Title: Interaction partners of FLAG-tagged PP1-alpha in human HEK293T cells depleted of URI1

Protein phosphatase 1 catalytic subunit alpha (PPP1CA) was FLAG-tagged and expressed in HEK293T cells treated with a siRNA pool against URI1, a PAQosome subunit that binds and inhibits PP1. The tagged phosphatase was affinity-purified with anti-FLAG beads and compared with purifications from empty-vector cells, to see which partners remain when URI1 is reduced.

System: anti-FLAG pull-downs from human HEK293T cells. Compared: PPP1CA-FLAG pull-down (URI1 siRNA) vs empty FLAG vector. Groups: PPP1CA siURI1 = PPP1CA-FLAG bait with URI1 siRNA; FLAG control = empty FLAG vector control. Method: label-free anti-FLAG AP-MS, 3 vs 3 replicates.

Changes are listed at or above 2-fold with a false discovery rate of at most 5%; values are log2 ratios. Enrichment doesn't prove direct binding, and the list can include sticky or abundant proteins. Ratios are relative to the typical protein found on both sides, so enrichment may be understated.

Of 416 proteins compared, 53 were enriched.

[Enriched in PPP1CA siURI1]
gene,log2 fold change,replicates agreeing
PPP1CA/PPP1CB,+15.3,3/3
TIMM8A,+3.4,3/3
PQBP1,+3.0,3/3
DNAJA1,+2.9,3/3
TIMM13,+2.8,3/3
DNAJA2,+2.4,3/3
SLC25A5,+2.2,3/3
RUVBL1,+2.1,3/3
HSPA8,+2.0,3/3
HSPA1B/HSPA1A,+2.0,3/3
UBA52,+1.9,3/3
TUBA1B/TUBA4A,+1.8,3/3
IRS4,+1.8,3/3
TUBB,+1.8,3/3
TUBB4B,+1.8,3/3
RPLP1,+1.6,3/3
SLC25A6,+1.6,3/3
FAM76B,+1.6,3/3
RCN1,+1.2,3/3
SLC25A11,+1.2,3/3
CCT8,+1.0,3/3
RUVBL2,+1.0,3/3
SSR4,+1.0,3/3
RPS18,+1.0,3/3

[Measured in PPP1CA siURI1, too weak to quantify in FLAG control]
gene,replicates detected
PPP1R8,3/3
PPP1R11,3/3
ADISSP,3/3
PPP1R13L,3/3
PPP1R10,3/3
SCRIB,3/3
PPP1R3D,3/3
PPP1R37,3/3
TP53BP2,3/3
DNAAF10,3/3
PPP1R9B,3/3
RIF1,3/3
ERBIN,3/3
WDR82,3/3
WBP11,3/3
TUBB8,3/3
HUWE1,3/3
LRRC1,3/3
ASDURF,3/3
URI1,3/3
TIMM8B,3/3
SHOC2,3/3
PDRG1,3/3
C2orf74,3/3
CCDC85C,3/3
PFDN6,3/3
PPP1R18,3/3
PFDN2,3/3
KNL1,3/3

The known PP1 regulatory subunits, such as PPP1R8, PPP1R10, PPP1R11, PPP1R13L, PPP1R37 and neurabin-2, still co-purify after URI1 knockdown. PAQosome components such as RUVBL1, RUVBL2 and DNAAF10 are still recovered, consistent with only partial depletion of URI1 by siRNA.